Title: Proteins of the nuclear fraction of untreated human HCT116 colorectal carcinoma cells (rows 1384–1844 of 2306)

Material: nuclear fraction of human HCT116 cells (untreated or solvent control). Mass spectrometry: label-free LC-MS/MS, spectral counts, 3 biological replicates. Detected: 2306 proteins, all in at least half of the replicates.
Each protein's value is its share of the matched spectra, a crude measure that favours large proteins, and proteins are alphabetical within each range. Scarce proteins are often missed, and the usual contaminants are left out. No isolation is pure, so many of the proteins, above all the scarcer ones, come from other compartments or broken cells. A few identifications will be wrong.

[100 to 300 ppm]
• AAR2 [Q9Y312]
• ABI1 [Q8IZP0] — annotated in: cytoplasm and nucleus
• ACAD9 [Q9H845] — annotated in: mitochondrion
• ACP1 [P24666] — annotated in: cytoplasm
• ACSL3 [O95573] — annotated in: mitochondrion and peroxisome
• ACSL5 [Q9ULC5] — annotated in: mitochondrion and endoplasmic reticulum
• ACTR1A [P61163] — annotated in: cytoplasm and cytoskeleton
• ACTR5 [Q9H9F9] — annotated in: nucleus and cytoplasm
• AFDN [P55196] — annotated in: cell junction and adherens junction
• AFF4 [Q9UHB7] — annotated in: nucleus and chromosome
• AFG2A [Q8NB90] — annotated in: cytoplasm and mitochondrion
• AGFG1 [P52594] — annotated in: nucleus and cytoplasmic vesicle
• AGPAT5 [Q9NUQ2] — annotated in: endoplasmic reticulum and nucleus
• AHDC1 [Q5TGY3] — annotated in: nucleus and chromosome
• ALDH3A2 [P51648] — annotated in: microsome membrane and endoplasmic reticulum
• ALKBH5 [Q6P6C2] — annotated in: nucleus
• ANP32E [Q9BTT0] — annotated in: cytoplasm and nucleus
• ANXA11 [P50995] — annotated in: cytoplasm and melanosome
• AP1M2 [Q9Y6Q5] — annotated in: Golgi and cytoplasmic vesicle
• APRT [P07741] — annotated in: cytoplasm
• ARL6IP5 [O75915] — annotated in: endoplasmic reticulum and cell membrane
• ARPC3 [O15145] — annotated in: cytoplasm and cytoskeleton
• ARPC5L [Q9BPX5] — annotated in: cytoplasm and cytoskeleton
• ASCC2 [Q9H1I8] — annotated in: nucleus
• ATAD1 [Q8NBU5] — annotated in: mitochondrion and peroxisome
• ATP1A1 [P05023] — annotated in: cell membrane and basolateral cell membrane
• ATP5MK [Q96IX5] — annotated in: mitochondrion
• ATP6V1A [P38606] — annotated in: cytoplasm and cytosol
• ATP6V1G1 [O75348] — annotated in: apical cell membrane
• ATXN10 [Q9UBB4] — annotated in: cytoplasm and perinuclear region
• AUH [Q13825] — annotated in: mitochondrion
• AURKB [Q96GD4] — annotated in: nucleus and chromosome
• BAIAP2 [Q9UQB8] — annotated in: cytoplasm and membrane
• BAZ2A [Q9UIF9] — annotated in: nucleus and nucleolus
• BPTF [Q12830] — annotated in: cytoplasm and nucleus
• BTF3L4 [Q96K17]
• BUD23 [O43709] — annotated in: nucleus and nucleoplasm
• BUD31 [P41223] — annotated in: nucleus
• BZW2 [Q9Y6E2] — annotated in: cytoplasm
• C2orf49 [Q9BVC5] — annotated in: nucleus
• CAMK2D [Q13557] — annotated in: cell membrane and sarcolemma
• CAMK2G [Q13555] — annotated in: sarcoplasmic reticulum membrane
• CAVIN3 [Q969G5] — annotated in: cytoplasm and membrane
• CCNB1 [P14635] — annotated in: cytoplasm and nucleus
• CCNL1 [Q9UK58] — annotated in: nucleus and nucleoplasm
• CCNT2 [O60583] — annotated in: cytoplasm and perinuclear region
• CD2AP [Q9Y5K6] — annotated in: cytoplasm and cytoskeleton
• CD59 [P13987] — annotated in: cell membrane and secreted
• CDC42BPB [Q9Y5S2] — annotated in: cytoplasm and cell membrane
• CDCA2 [Q69YH5] — annotated in: nucleus
• CENPV [Q7Z7K6] — annotated in: chromosome and centromere
• CHORDC1 [Q9UHD1]
• CHTOP [Q9Y3Y2] — annotated in: nucleus and nucleolus
• CIRBP [Q14011] — annotated in: nucleus and nucleoplasm
• CKMT1A [P12532] — annotated in: mitochondrion
• CLASP1 [Q7Z460] — annotated in: cytoplasm and cytoskeleton
• CLPB [Q9H078] — annotated in: mitochondrion
• CMPK1 [P30085] — annotated in: nucleus and cytoplasm
• CNBP [P62633] — annotated in: nucleus and cytoplasm
• CNOT9 [Q92600] — annotated in: nucleus and cytoplasm
• COLGALT1 [Q8NBJ5] — annotated in: endoplasmic reticulum
• CRNKL1 [Q9BZJ0] — annotated in: nucleus
• CSTF2T [Q9H0L4] — annotated in: nucleus
• CUL4A [Q13619]
• CWC15 [Q9P013] — annotated in: nucleus
• CWF19L1 [Q69YN2]
• CYB5B [O43169] — annotated in: mitochondrion
• DAD1 [P61803] — annotated in: endoplasmic reticulum
• DBI [P07108] — annotated in: endoplasmic reticulum and Golgi
• DCAF7 [P61962] — annotated in: cytoplasm and nucleus
• DCTN2 [Q13561] — annotated in: cytoplasm and cytoskeleton
• DDA1 [Q9BW61]
• DDB2 [Q92466] — annotated in: nucleus and chromosome
• DDRGK1 [Q96HY6] — annotated in: endoplasmic reticulum
• DDX56 [Q9NY93] — annotated in: nucleus and nucleolus
• DEK [P35659] — annotated in: nucleus
• DENR [O43583] — annotated in: cytoplasm
• DHCR24 [Q15392] — annotated in: endoplasmic reticulum and Golgi
• DHX8 [Q14562] — annotated in: nucleus
• DLD [P09622] — annotated in: mitochondrion and nucleus
• DNAJA2 [O60884] — annotated in: membrane
• DNAJC13 [O75165] — annotated in: early endosome and early endosome membrane
• DNAJC9 [Q8WXX5] — annotated in: nucleus and cytoplasm
• DNTTIP2 [Q5QJE6] — annotated in: nucleus and nucleolus
• DYNC1H1 [Q14204] — annotated in: cytoplasm and cytoskeleton
• DYNC1I2 [Q13409] — annotated in: cytoplasm and cytoskeleton
• EAPP [Q56P03] — annotated in: cytoplasm and nucleus
• EDF1 [O60869] — annotated in: cytoplasm and nucleus
• EHD2 [Q9NZN4] — annotated in: cell membrane and membrane
• EHMT1 [Q9H9B1] — annotated in: nucleus and chromosome
• EIF1 [P41567] — annotated in: cytoplasm
• EIF2B4 [Q9UI10] — annotated in: cytoplasm and cytosol
• EIF3J [O75822] — annotated in: cytoplasm
• ELOB [Q15370] — annotated in: nucleus
• ELOC [Q15369] — annotated in: nucleus
• EMC7 [Q9NPA0] — annotated in: endoplasmic reticulum
• EMC8 [O43402] — annotated in: endoplasmic reticulum
• EPB41L2 [O43491] — annotated in: cytoplasm and cytoskeleton
• EPS8 [Q12929] — annotated in: cytoplasm and cell cortex
• ERBIN [Q96RT1] — annotated in: cell junction and hemidesmosome
• ERCC2 [P18074] — annotated in: nucleus and cytoplasm
• ESD [P10768] — annotated in: cytoplasm and cytoplasmic vesicle
• ESYT1 [Q9BSJ8] — annotated in: endoplasmic reticulum and cell membrane
• EZH2 [Q15910] — annotated in: nucleus
• FABP5 [Q01469] — annotated in: cytoplasm and nucleus
• FAM162A [Q96A26] — annotated in: mitochondrion
• FAU [P62861] — annotated in: cytoplasm and nucleus
• FDXR [P22570] — annotated in: mitochondrion
• FHL2 [Q14192] — annotated in: cytoplasm and nucleus
• FKBP5 [Q13451] — annotated in: cytoplasm and nucleus
• G6PD [P11413] — annotated in: cytoplasm and cytosol
• GET3 [O43681] — annotated in: cytoplasm and endoplasmic reticulum
• GID8 [Q9NWU2] — annotated in: cytoplasm and nucleus
• GLE1 [Q53GS7] — annotated in: nucleus and cytoplasm
• GNA11 [P29992] — annotated in: cell membrane and cytoplasm
• GNAI1 [P63096] — annotated in: nucleus and cytoplasm
• GNAI3 [P08754] — annotated in: cytoplasm and cell membrane
• GNAS [Q5JWF2] — annotated in: cell membrane and apical cell membrane
• GNG12 [Q9UBI6] — annotated in: cell membrane
• GORASP2 [Q9H8Y8] — annotated in: Golgi and endoplasmic reticulum
• GOT2 [P00505] — annotated in: mitochondrion and cell membrane
• GRSF1 [Q12849] — annotated in: mitochondrion and cytoplasm
• GSR [P00390] — annotated in: mitochondrion and cytoplasm
• GSTO1 [P78417] — annotated in: cytoplasm and cytosol
• GTF2H2 [Q13888] — annotated in: nucleus
• GTF2H5 [Q6ZYL4] — annotated in: nucleus and cytoplasm
• H2AC4 [P04908] — annotated in: nucleus and chromosome
• HBS1L [Q9Y450] — annotated in: cytoplasm
• HDGF [P51858] — annotated in: nucleus and cytoplasm
• HEXIM1 [O94992] — annotated in: nucleus and cytoplasm
• HMGB3 [O15347] — annotated in: nucleus and chromosome
• HS2ST1 [Q7LGA3] — annotated in: Golgi
• IDH1 [O75874] — annotated in: cytoplasm and cytosol
• IRF2BP2 [Q7Z5L9] — annotated in: cytoplasm and nucleus
• ISG15 [P05161] — annotated in: cytoplasm and secreted
• ISY1 [Q9ULR0] — annotated in: nucleus
• ITGB1 [P05556] — annotated in: cell membrane and cell projection
• ITGB4 [P16144] — annotated in: cell membrane and cell junction
• KAT8 [Q9H7Z6] — annotated in: nucleus and chromosome
• KHDRBS3 [O75525] — annotated in: nucleus
• KIAA2013 [Q8IYS2] — annotated in: membrane
• KIF20B [Q96Q89] — annotated in: nucleus and cytoplasm
• KIFC1 [Q9BW19] — annotated in: nucleus and cytoplasm
• LBR [Q14739] — annotated in: nucleus and endoplasmic reticulum
• LEMD2 [Q8NC56] — annotated in: nucleus and cytoplasm
• LLGL2 [Q6P1M3] — annotated in: cytoplasm
• LRRC47 [Q8N1G4]
• LSM3 [P62310] — annotated in: nucleus
• LSM5 [Q9Y4Y9] — annotated in: nucleus
• LSM7 [Q9UK45] — annotated in: nucleus
• LSM8 [O95777] — annotated in: nucleus
• LUC7L [Q9NQ29]
• MAEA [Q7L5Y9] — annotated in: cytoplasm and nucleus
• MAP4K4 [O95819] — annotated in: cytoplasm
• MARK2 [Q7KZI7] — annotated in: cell membrane and cytoplasm
• MAT2A [P31153]
• MBD3 [O95983] — annotated in: nucleus and chromosome
• MCTS1 [Q9ULC4] — annotated in: cytoplasm
• MED10 [Q9BTT4] — annotated in: nucleus
• MED13L [Q71F56] — annotated in: nucleus
• MED19 [A0JLT2] — annotated in: nucleus
• MED20 [Q9H944] — annotated in: nucleus
• MED29 [Q9NX70] — annotated in: nucleus
• MEN1 [O00255] — annotated in: nucleus
• MEPCE [Q7L2J0] — annotated in: nucleus
• METAP2 [P50579] — annotated in: cytoplasm
• MFAP1 [P55081] — annotated in: nucleus
• MOB1A [Q9H8S9]
• MORF4L1 [Q9UBU8] — annotated in: nucleus
• MPRIP [Q6WCQ1] — annotated in: cytoplasm and cytoskeleton
• MRPL1 [Q9BYD6] — annotated in: mitochondrion
• MRPL38 [Q96DV4] — annotated in: mitochondrion
• MRPS22 [P82650] — annotated in: mitochondrion
• MTUS1 [Q9ULD2] — annotated in: mitochondrion and Golgi
• MTX2 [O75431] — annotated in: mitochondrion
• NAA25 [Q14CX7] — annotated in: cytoplasm
• NAP1L4 [Q99733] — annotated in: nucleus and cytoplasm
• NCBP3 [Q53F19] — annotated in: nucleus and cytoplasm
• NCKAP1 [Q9Y2A7] — annotated in: cell membrane and cell projection
• NDUFA12 [Q9UI09] — annotated in: mitochondrion
• NDUFA13 [Q9P0J0] — annotated in: mitochondrion and nucleus
• NDUFA2 [O43678] — annotated in: mitochondrion
• NDUFA5 [Q16718] — annotated in: mitochondrion
• NDUFA8 [P51970] — annotated in: mitochondrion
• NDUFB10 [O96000] — annotated in: mitochondrion
• NDUFS5 [O43920] — annotated in: mitochondrion
• NDUFV2 [P19404] — annotated in: mitochondrion
• NELFA [Q9H3P2] — annotated in: nucleus
• NKAP [Q8N5F7] — annotated in: nucleus
• NLE1 [Q9NVX2] — annotated in: nucleus and nucleolus
• NOL10 [Q9BSC4] — annotated in: nucleus and nucleolus
• NOP53 [Q9NZM5] — annotated in: nucleus and nucleolus
• NOSIP [Q9Y314] — annotated in: cytoplasm and nucleus
• NQO1 [P15559] — annotated in: cytoplasm and cytosol
• NSA2 [O95478] — annotated in: nucleus and nucleolus
• NUDT5 [Q9UKK9] — annotated in: nucleus
• OAT [P04181] — annotated in: mitochondrion
• ORC1 [Q13415] — annotated in: nucleus
• ORC2 [Q13416] — annotated in: nucleus
• P4HA1 [P13674] — annotated in: endoplasmic reticulum
• PAFAH1B2 [P68402] — annotated in: cytoplasm
• PAK4 [O96013] — annotated in: cytoplasm
• PALLD [Q8WX93] — annotated in: cytoplasm and cytoskeleton
• PAWR [Q96IZ0] — annotated in: cytoplasm and nucleus
• PDAP1 [Q13442]
• PDCD10 [Q9BUL8] — annotated in: cytoplasm and Golgi
• PDCD5 [O14737]
• PDCD6IP [Q8WUM4] — annotated in: cytoplasm and cytosol
• PDLIM2 [Q96JY6] — annotated in: cytoplasm and nucleus
• PFKL [P17858] — annotated in: cytoplasm
• PFN2 [P35080] — annotated in: cytoplasm and cytoskeleton
• PHC3 [Q8NDX5] — annotated in: nucleus
• PHF10 [Q8WUB8] — annotated in: nucleus
• PHGDH [O43175]
• PLCB3 [Q01970] — annotated in: cytoplasm and membrane
• PMPCB [O75439] — annotated in: mitochondrion
• PNO1 [Q9NRX1] — annotated in: nucleus and nucleolus
• PNP [P00491] — annotated in: cytoplasm
• POLE [Q07864] — annotated in: nucleus
• POLE3 [Q9NRF9] — annotated in: nucleus
• POLR2H [P52434] — annotated in: nucleus and nucleolus
• POLR3A [O14802] — annotated in: nucleus and cytoplasm
• POLR3C [Q9BUI4] — annotated in: nucleus
• POLR3D [P05423] — annotated in: nucleus
• PPA1 [Q15181] — annotated in: cytoplasm
• PPAN [Q9NQ55] — annotated in: nucleus and nucleolus
• PPIF [P30405] — annotated in: mitochondrion
• PPIG [Q13427] — annotated in: nucleus
• PPIL1 [Q9Y3C6] — annotated in: nucleus
• PPL [O60437] — annotated in: cell junction and desmosome
• PPM1G [O15355] — annotated in: cytoplasm and membrane
• PPP1R18 [Q6NYC8] — annotated in: cytoplasm and cytoskeleton
• PPP1R8 [Q12972] — annotated in: nucleus and cytoplasm
• PPP3CA [Q08209] — annotated in: cytoplasm and cell membrane
• PPP3R1 [P63098] — annotated in: cytoplasm and cytosol
• PPWD1 [Q96BP3] — annotated in: nucleus
• PRDX3 [P30048] — annotated in: mitochondrion and cytoplasm
• PRDX5 [P30044] — annotated in: mitochondrion and cytoplasm
• PRKCSH [P14314] — annotated in: endoplasmic reticulum
• PRORP [O15091] — annotated in: mitochondrion
• PSME4 [Q14997] — annotated in: cytoplasm and cytosol
• PUM1 [Q14671] — annotated in: cytoplasm and p-body
• PWP1 [Q13610] — annotated in: nucleus and nucleolus
• PYM1 [Q9BRP8] — annotated in: cytoplasm and nucleus
• RAB10 [P61026] — annotated in: cytoplasmic vesicle membrane and Golgi
• RAB11B [Q15907] — annotated in: recycling endosome membrane and cytoplasmic vesicle
• RAB8A [P61006] — annotated in: cell membrane and Golgi
• RAC1 [P63000] — annotated in: cell membrane and melanosome
• RACGAP1 [Q9H0H5] — annotated in: nucleus and cytoplasm
• RB1 [P06400] — annotated in: nucleus and cytoplasm
• RBBP5 [Q15291] — annotated in: nucleus
• RBM42 [Q9BTD8] — annotated in: nucleus and cytoplasm
• RDX [P35241] — annotated in: cell membrane and cytoplasm
• RECQL5 [O94762] — annotated in: nucleus and nucleoplasm
• RING1 [Q06587] — annotated in: nucleus
• RMDN3 [Q96TC7] — annotated in: mitochondrion and cytoplasm
• RPA2 [P15927] — annotated in: nucleus and pml body
• RPAP3 [Q9H6T3]
• RPL11 [P62913] — annotated in: nucleus and nucleolus
• RPL7L1 [Q6DKI1]
• RPP25L [Q8N5L8] — annotated in: nucleus
• RPRD1B [Q9NQG5] — annotated in: nucleus
• RPRD2 [Q5VT52]
• RPS25 [P62851] — annotated in: cytoplasm
• RPS26 [P62854] — annotated in: cytoplasm and cytosol
• RPS28 [P62857] — annotated in: cytoplasm and cytosol
• RRP15 [Q9Y3B9]
• S100A13 [Q99584] — annotated in: cytoplasm and secreted
• S100A16 [Q96FQ6] — annotated in: nucleus and nucleolus
• SAP18 [O00422] — annotated in: nucleus and cytoplasm
• SAP30 [O75446] — annotated in: nucleus
• SCAF8 [Q9UPN6] — annotated in: nucleus
• SCD [O00767] — annotated in: endoplasmic reticulum
• SCFD1 [Q8WVM8] — annotated in: cytoplasm and endoplasmic reticulum
• SCRIB [Q14160] — annotated in: cell membrane and cell junction
• SEC23B [Q15437] — annotated in: cytoplasmic vesicle and copii-coated vesicle membrane
• SERPINB1 [P30740] — annotated in: secreted and cytoplasm
• SFSWAP [Q12872] — annotated in: nucleus
• SGTA [O43765] — annotated in: cytoplasm and nucleus
• SLC25A10 [Q9UBX3] — annotated in: mitochondrion
• SLC25A4 [P12235] — annotated in: mitochondrion and membrane
• SLC3A2 [P08195] — annotated in: apical cell membrane and cell membrane
• SMARCD1 [Q96GM5] — annotated in: nucleus
• SNRNP27 [Q8WVK2] — annotated in: nucleus
• SNRPF [P62306] — annotated in: cytoplasm and cytosol
• SNRPGP15 [A8MWD9] — annotated in: nucleus
• SNX27 [Q96L92] — annotated in: early endosome membrane and cytoplasm
• SP100 [P23497] — annotated in: nucleus and pml body
• SPC24 [Q8NBT2] — annotated in: nucleus and chromosome
• SPEN [Q96T58] — annotated in: nucleus
• SRFBP1 [Q8NEF9] — annotated in: cytoplasm and perinuclear region
• SRP19 [P09132] — annotated in: cytoplasm and nucleus
• SRP9 [P49458] — annotated in: cytoplasm
• STRN3 [Q13033] — annotated in: cytoplasm and membrane
• STT3B [Q8TCJ2] — annotated in: endoplasmic reticulum
• SUDS3 [Q9H7L9] — annotated in: nucleus
• SUGT1 [Q9Y2Z0] — annotated in: cytoplasm and nucleus
• TAF10 [Q12962] — annotated in: nucleus
• TAF6 [P49848] — annotated in: nucleus
• TAF9 [Q16594] — annotated in: nucleus
• TALDO1 [P37837] — annotated in: nucleus and cytoplasm
• TIMM13 [Q9Y5L4] — annotated in: mitochondrion
• TIMM8A [O60220] — annotated in: mitochondrion
• TK1 [P04183] — annotated in: cytoplasm
• TMED2 [Q15363] — annotated in: cytoplasmic vesicle membrane and cytoplasmic vesicle
• TNKS1BP1 [Q9C0C2] — annotated in: nucleus and cytoplasm
• TRA2A [Q13595] — annotated in: nucleus
• TRIM72 [Q6ZMU5] — annotated in: cell membrane and sarcolemma
• TRIP4 [Q15650] — annotated in: nucleus and cytoplasm
• TRIP6 [Q15654] — annotated in: cytoplasm and cytoskeleton
• TRMT61A [Q96FX7] — annotated in: nucleus
• TSSC4 [Q9Y5U2] — annotated in: nucleus and cytoplasm
• TUBB3 [Q13509] — annotated in: cytoplasm and cytoskeleton
• TUBGCP2 [Q9BSJ2] — annotated in: cytoplasm and cytoskeleton
• TUBGCP3 [Q96CW5] — annotated in: cytoplasm and cytoskeleton
• UBAP2 [Q5T6F2] — annotated in: nucleus and chromosome
• UBE2D3 [P61077] — annotated in: cell membrane and endosome membrane
• UBE2L3 [P68036] — annotated in: nucleus and cytoplasm
• UNC45A [Q9H3U1] — annotated in: cytoplasm and perinuclear region
• UQCR10 [Q9UDW1] — annotated in: mitochondrion
• USO1 [O60763] — annotated in: cytoplasm and cytosol
• UTP20 [O75691] — annotated in: nucleus and nucleolus
• UTP23 [Q9BRU9] — annotated in: nucleus and nucleolus
• VAC14 [Q08AM6] — annotated in: endosome membrane and microsome membrane
• VRK2 [Q86Y07] — annotated in: cytoplasm and endoplasmic reticulum
• WAC [Q9BTA9] — annotated in: nucleus
• WDR18 [Q9BV38] — annotated in: nucleus and nucleolus
• WDR74 [Q6RFH5] — annotated in: nucleus and nucleolus
• WDR77 [Q9BQA1] — annotated in: nucleus and cytoplasm
• WRAP53 [Q9BUR4] — annotated in: nucleus and cajal body
• WRN [Q14191] — annotated in: nucleus and nucleolus
• YARS2 [Q9Y2Z4] — annotated in: mitochondrion
• YBX3 [P16989] — annotated in: cytoplasm and nucleus
• YES1 [P07947] — annotated in: cell membrane and cytoplasm
• YME1L1 [Q96TA2] — annotated in: mitochondrion
• YY1 [P25490] — annotated in: nucleus
• ZBTB7B [O15156] — annotated in: nucleus
• ZC3H14 [Q6PJT7] — annotated in: nucleus and cytoplasm
• ZC3H15 [Q8WU90] — annotated in: cytoplasm and nucleus
• ZCRB1 [Q8TBF4] — annotated in: nucleus and nucleoplasm
• ZGPAT [Q8N5A5] — annotated in: nucleus
• ZMYM4 [Q5VZL5]
• ZNF451 [Q9Y4E5] — annotated in: nucleus and pml body
• ZNRD2 [O60232] — annotated in: cytoplasm

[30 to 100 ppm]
• AARS1 [P49588] — annotated in: cytoplasm and nucleus
• ACOX1 [Q15067] — annotated in: peroxisome
• AIF1L [Q9BQI0] — annotated in: cytoplasm and cytoskeleton
• AP3S1 [Q92572] — annotated in: Golgi and cytoplasmic vesicle membrane
• ARF4 [P18085] — annotated in: Golgi and membrane
• ARHGAP29 [Q52LW3]
• ARRB2 [P32121] — annotated in: cytoplasm and nucleus
• ATRIP [Q8WXE1] — annotated in: nucleus
• BOD1L1 [Q8NFC6] — annotated in: chromosome
• BRPF1 [P55201] — annotated in: nucleus and chromosome
• CAPNS1 [P04632] — annotated in: cytoplasm and cell membrane
• CCDC12 [Q8WUD4]
• CCNH [P51946] — annotated in: nucleus
• CDK2 [P24941] — annotated in: cytoplasm and cytoskeleton
• CDK5 [Q00535] — annotated in: cytoplasm and nucleus
• CDKN2AIP [Q9NXV6] — annotated in: nucleus and nucleoplasm
• CDV3 [Q9UKY7] — annotated in: cytoplasm
• CHRAC1 [Q9NRG0] — annotated in: nucleus
• CREB1 [P16220] — annotated in: nucleus
• CREBBP [Q92793] — annotated in: cytoplasm and nucleus
• CSNK1E [P49674] — annotated in: cytoplasm and nucleus
• CUL5 [Q93034] — annotated in: nucleus
• CUTC [Q9NTM9] — annotated in: cytoplasm and nucleus
• CXXC1 [Q9P0U4] — annotated in: nucleus
• DAXX [Q9UER7] — annotated in: cytoplasm and nucleus
• DDX10 [Q13206] — annotated in: cytoplasm and nucleus
• DHX29 [Q7Z478] — annotated in: cytoplasm
• DMAP1 [Q9NPF5] — annotated in: nucleus and cytoplasm
• DROSHA [Q9NRR4] — annotated in: nucleus and nucleolus
• EIF1AX [P47813] — annotated in: cytoplasm
• EPS15L1 [Q9UBC2] — annotated in: cell membrane and nucleus
• EVPL [Q92817] — annotated in: cell junction and desmosome
• GUF1 [Q8N442] — annotated in: mitochondrion
• HPRT1 [P00492] — annotated in: cytoplasm
• HPSE [Q9Y251] — annotated in: lysosome and secreted
• HSP90AB4P [Q58FF6] — annotated in: cytoplasm
• HSPA2 [P54652] — annotated in: cytoplasm and cytoskeleton
• HYPK [Q9NX55] — annotated in: nucleus and cytoplasm
• ING5 [Q8WYH8] — annotated in: nucleus and chromosome
• ISYNA1 [Q9NPH2] — annotated in: cytoplasm
• JPT1 [Q9UK76] — annotated in: nucleus and cytoplasm
• JUND [P17535] — annotated in: nucleus
• KLC2 [Q9H0B6] — annotated in: cytoplasm and cytoskeleton
• LRPAP1 [P30533] — annotated in: rough endoplasmic reticulum lumen and endoplasmic reticulum
• LRRFIP2 [Q9Y608]
• LSM12 [Q3MHD2] — annotated in: cytoplasm
• MAK16 [Q9BXY0] — annotated in: nucleus and nucleolus
• MBOAT7 [Q96N66] — annotated in: endoplasmic reticulum
• MED11 [Q9P086] — annotated in: nucleus
• MED21 [Q13503] — annotated in: nucleus
• MED25 [Q71SY5] — annotated in: nucleus
• MED30 [Q96HR3] — annotated in: nucleus
• MED31 [Q9Y3C7] — annotated in: nucleus
• MORC2 [Q9Y6X9] — annotated in: nucleus and cytoplasm
• MPHOSPH10 [O00566] — annotated in: nucleus and nucleolus
• MRM3 [Q9HC36] — annotated in: mitochondrion
• MRPS9 [P82933] — annotated in: mitochondrion
• MYCBP [Q99417] — annotated in: cytoplasm and nucleus
• NCLN [Q969V3] — annotated in: endoplasmic reticulum
• NDUFB3 [O43676] — annotated in: mitochondrion
• NDUFB4 [O95168] — annotated in: mitochondrion
• NDUFS8 [O00217] — annotated in: mitochondrion
• NEPRO [Q6NW34] — annotated in: nucleus and nucleolus
• NSMCE1 [Q8WV22] — annotated in: nucleus and chromosome
• PELO [Q9BRX2] — annotated in: cytoplasm
• PFDN2 [Q9UHV9] — annotated in: nucleus and cytoplasm
• PLAA [Q9Y263] — annotated in: nucleus and cytoplasm
• POLA1 [P09884] — annotated in: nucleus and cytoplasm
• POLDIP2 [Q9Y2S7] — annotated in: mitochondrion and nucleus
• POLE2 [P56282] — annotated in: nucleus
• PPIE [Q9UNP9] — annotated in: nucleus
• PSAT1 [Q9Y617]
• PSMG1 [O95456] — annotated in: cytoplasm and endoplasmic reticulum
• PURA [Q00577] — annotated in: nucleus
• RALA [P11233] — annotated in: cell membrane and cleavage furrow
• RBFOX1 [Q9NWB1] — annotated in: nucleus and cytoplasm
• RBM45 [Q8IUH3] — annotated in: cytoplasm and nucleus
• RER1 [O15258] — annotated in: Golgi
• RHOA [P61586] — annotated in: cell membrane and cytoplasm
• RMDN1 [Q96DB5] — annotated in: cytoplasm and cytoskeleton
• RPL26 [P61254] — annotated in: cytoplasm
• RPL34 [P49207] — annotated in: cytoplasm and cytosol
• RPP14 [O95059] — annotated in: nucleus and nucleolus
• RSRC2 [Q7L4I2]
• RTCA [O00442] — annotated in: nucleus and nucleoplasm
• SAMM50 [Q9Y512] — annotated in: mitochondrion and cytoplasm
• SCAF11 [Q99590] — annotated in: nucleus
• SCOC [Q9UIL1] — annotated in: Golgi and cytoplasm
• SETX [Q7Z333] — annotated in: nucleus and nucleoplasm
• SIN3B [O75182] — annotated in: nucleus
• SNIP1 [Q8TAD8] — annotated in: nucleus
• SSU72 [Q9NP77] — annotated in: nucleus and cytoplasm
• SUPT20H [Q8NEM7] — annotated in: nucleus
• SURF6 [O75683] — annotated in: nucleus and nucleoplasm
• TAF8 [Q7Z7C8] — annotated in: nucleus and cytoplasm
• TARS1 [P26639] — annotated in: cytoplasm
• TBL1XR1 [Q9BZK7] — annotated in: nucleus
• TCEA1 [P23193] — annotated in: nucleus
• TFB1M [Q8WVM0] — annotated in: mitochondrion
• TPD52 [P55327]
• TPD52L2 [O43399]
• TRIM24 [O15164] — annotated in: nucleus and cytoplasm
• TUBA1C [Q9BQE3] — annotated in: cytoplasm and cytoskeleton
• UBE2K [P61086] — annotated in: cytoplasm
• UBE2V1 [Q13404] — annotated in: nucleus
• UBE2V2 [Q15819]
• UBL4A [P11441] — annotated in: cytoplasm and cytosol
• UGDH [O60701]
• UPF2 [Q9HAU5] — annotated in: cytoplasm and perinuclear region
• UTP6 [Q9NYH9] — annotated in: nucleus and nucleolus
• VPS26A [O75436] — annotated in: cytoplasm and endosome membrane
• WARS1 [P23381] — annotated in: cytoplasm
• YTHDC2 [Q9H6S0] — annotated in: cytoplasm and perinuclear region
• ZMYND8 [Q9ULU4] — annotated in: nucleus and chromosome
• ZNF48 [Q96MX3] — annotated in: nucleus
• ZNF598 [Q86UK7] — annotated in: cytoplasm and cytosol
• ZNF787 [Q6DD87] — annotated in: nucleus